mak16 (Protein MAK16 homolog), Danio rerio

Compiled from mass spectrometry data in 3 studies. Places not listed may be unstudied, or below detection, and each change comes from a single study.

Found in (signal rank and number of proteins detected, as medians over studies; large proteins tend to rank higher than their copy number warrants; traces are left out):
* embryo | rank 3400 of 7700 (1 study)
* PAC2 cells | rank 3300 of 6400 (1 study)
* larval trunk | rank 3800 of 6800 (1 study)